## dnajc19 (Mitochondrial import inner membrane translocase subunit TIM14) in Danio rerio [Q6PBT7]

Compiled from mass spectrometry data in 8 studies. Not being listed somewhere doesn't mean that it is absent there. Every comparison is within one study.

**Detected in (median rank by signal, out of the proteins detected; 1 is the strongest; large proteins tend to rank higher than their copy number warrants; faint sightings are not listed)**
brain [no. 480 of 710 (1 study)]
larval trunk [no. 1900 of 6800 (1 study)]
ventricle [no. 1700 of 5000 (1 study)]
endothelial cells [no. 1300 of 2000 (1 study)]
atrium [no. 2400 of 5300 (1 study)]
liver [no. 2900 of 5200 (1 study)]
sperm [no. 2900 of 4700 (1 study)]
embryo [no. 3800 of 7700 (1 study)]

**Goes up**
day 14 (stationary phase) vs day 8 (exponential phase) — zebrafish PAC2 embryonic cell line cultured cells — 2.6x (n=4)